Reticulon-like protein (CTHT_0038600), Chaetomium thermophilum

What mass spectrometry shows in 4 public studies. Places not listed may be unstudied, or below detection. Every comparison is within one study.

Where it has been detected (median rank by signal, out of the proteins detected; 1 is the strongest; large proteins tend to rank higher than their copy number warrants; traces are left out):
• cultured cells	rank 790 of 5000 (1 study)
• mycelium	rank 720 of 3700 (1 study)

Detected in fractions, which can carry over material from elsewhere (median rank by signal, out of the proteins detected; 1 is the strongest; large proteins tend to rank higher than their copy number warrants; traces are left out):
• cultured cells, high-molecular-weight SEC fractions	rank 730 of 3000 (1 study)

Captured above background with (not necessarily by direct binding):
• SND3-TwinStrep/CCDC47-FLAG pull-down vs wild-type control pull-down [anti-FLAG pull-downs from Chaetomium thermophilum membranes]: quantified only in SND3/CCDC47 IP (n=4)